**Cer 18:0;O2/20:1**

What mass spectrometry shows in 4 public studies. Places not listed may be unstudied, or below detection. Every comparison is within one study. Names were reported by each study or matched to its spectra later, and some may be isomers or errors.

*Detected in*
• liver (Mus musculus) [3 studies]
• liver tumor (Mus musculus) [2 studies]
• stool (Homo sapiens) [1 study]

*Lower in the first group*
• SART1 knockout liver tumors vs wild type liver, at 18 months — liver tumors of male Alb-Cre mice aged 18 months vs livers of male Alb-Cre mice aged 18 months — 3.4-fold (n=3)